Nlgn4l (Neuroligin 4-like) in Mus musculus [B0F2B4]

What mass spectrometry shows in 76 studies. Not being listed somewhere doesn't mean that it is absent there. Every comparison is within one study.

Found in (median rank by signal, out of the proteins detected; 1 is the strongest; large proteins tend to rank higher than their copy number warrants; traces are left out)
- cerebrospinal fluid — no. 470 of 1500 (6 studies, 320 to 540)
- cortex — no. 2200 of 6700 (1 study)
- dentate gyrus — no. 2000 of 4700 (1 study)
- thalamus — no. 3400 of 8800 (1 study)
- hypothalamus — no. 3000 of 6300 (3 studies, 3000 to 3400)
- cerebral cortex — no. 3200 of 6800 (7 studies, 2200 to 3800)
- hippocampus — no. 3000 of 5800 (17 studies, middle half 2600 to 3400)
- hippocampal neurons — no. 3600 of 8000 (1 study)
- brain — no. 3400 of 6800 (18 studies, middle half 2700 to 3900)
- nucleus accumbens — no. 3300 of 5400 (1 study)
- striatum — no. 3400 of 5700 (3 studies, 3000 to 3700)
- retina — no. 4000 of 7500 (2 studies, 3400 to 4700)
- primary neurons — no. 4600 of 9200 (1 study)
- cortical neurons — no. 4300 of 7700 (2 studies, 4000 to 4600)
- prefrontal cortex — no. 3500 of 5100 (3 studies, 2900 to 3900)
- cerebellum — no. 4100 of 6500 (2 studies, 3900 to 4400)
- thoracic aorta — no. 5500 of 7900 (1 study)
- liver — no. 7200 of 11000 (1 study)

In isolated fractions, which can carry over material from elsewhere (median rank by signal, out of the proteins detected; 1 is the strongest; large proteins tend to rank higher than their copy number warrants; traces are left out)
- brain, membranes — no. 1200 of 3900 (1 study)
- cerebral cortex, synaptosomes — no. 1600 of 6400 (2 studies, 1100 to 2000)
- hippocampus, synaptosomes — no. 1600 of 6400 (2 studies, 1200 to 2100)
- cerebral cortex, synaptoneurosomes — no. 2600 of 8600 (1 study)

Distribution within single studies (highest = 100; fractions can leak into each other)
- brain 100, liver 29, kidney 26
- heart 100, brain 50, large intestine 11
- dorsal spinal cord 100

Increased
- trametinib plus nintedanib (3 days) vs untreated — secreted proteins in concentrated culture supernatant of mouse 9091 pancreatic cancer cells — 7.4x (n=3)
- trametinib plus nintedanib (7 days) vs untreated — secreted proteins in concentrated culture supernatant of mouse 9091 pancreatic cancer cells — 3.4x (n=3)
- pexidartinib (PLX3397) microglia depletion vs untreated control — cerebrospinal fluid of 3-month-old C57BL/6J mice — 2x (n=9)
- 50 nM rapamycin (40 h) vs DMSO in Ctu1 knockout cells — mouse EPP2 pancreatic cancer cells with doxycycline-induced Cas9 — 1.8x (n=5)

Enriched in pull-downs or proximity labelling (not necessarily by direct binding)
- light irradiation (100 mA) vs no light — biotin-labeled proteins enriched from mouse cerebellum after in vivo photo-proximity labeling with GRID2 nanobody Nb381-DBF and labeling reagent 3 (Hyd-PEG4-dBt) — 2.6x (n=2)
- anti-IgLON5 antibody-induced IgLON5 cluster proximity labeling vs control IgG labeling — primary hippocampal neurons from wild-type neonatal mice cultured to DIV12, biotinylated by antibody-guided proximity labeling — 2.5x (n=4)
- anti-α1 IP vs anti-Gria2/3 control IP — immunoprecipitates from mouse hippocampus extract — 18x (n=4)
- anti-α5 IP vs anti-Gria2/3 control IP — immunoprecipitates from mouse hippocampus extract — 3.4x (n=4)
- anti-Neuroligin 2 IP vs anti-Gria2/3 control IP — immunoprecipitates from mouse hippocampus extract — 11x (n=4)
- anti-α1 IP vs anti-Gria2/3 control IP — immunoprecipitates from mouse olfactory bulb extract — 67x (n=4)
- anti-α5 IP vs anti-Gria2/3 control IP — immunoprecipitates from mouse olfactory bulb extract — 3.5x (n=4)
- anti-Neuroligin 2 IP vs anti-Gria2/3 control IP — immunoprecipitates from mouse olfactory bulb extract — 8.4x (n=4)
- anti-DDX41 pull-down from wild-type vs IgG control pull-down — anti-DDX41 or IgG immunoprecipitates from mouse retina — quantified only in WT DDX41 IP (n=4)

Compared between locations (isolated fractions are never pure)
- dorsal spinal cord vs dorsal root ganglia — Mus musculus — quantified only in Spinal cord (n=6)
- kidney vs brain — Mus musculus — 3.8x lower (n=2)
- liver vs brain — Mus musculus — 3.4x lower (n=2)

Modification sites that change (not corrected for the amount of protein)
- Y873 phosphotyrosine (B0F2B4): Fgfr2 lacking exon 18 vs full-length Fgfr2 — mouse NMuMG mammary epithelial cells stably expressing the indicated construct — 2.2x higher (n=3)